## CG9966 – IP13478p in Drosophila melanogaster

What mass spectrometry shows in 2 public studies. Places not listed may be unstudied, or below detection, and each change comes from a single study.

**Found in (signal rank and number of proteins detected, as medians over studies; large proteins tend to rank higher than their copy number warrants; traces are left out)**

  male accessory gland [rank 730 of 1600 (1 study)]
  female reproductive tract [rank 1100 of 1700 (1 study)]
  testis [rank 3200 of 5700 (1 study)]

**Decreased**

  reproductive tract of adult mated female Drosophila melanogaster with ovaries removed | mating with iab-6cocu males vs mating with wild-type males | 2.7x (n=5)